## Cpa1 Carboxypeptidase A1 in Rattus norvegicus

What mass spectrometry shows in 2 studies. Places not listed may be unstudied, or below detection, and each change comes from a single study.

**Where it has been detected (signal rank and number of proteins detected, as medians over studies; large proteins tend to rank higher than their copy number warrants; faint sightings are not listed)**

• intestinal fluid  no. 11 of 480 (1 study)
• spleen  no. 560 of 2600 (1 study)

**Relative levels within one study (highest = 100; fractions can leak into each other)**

• spleen 100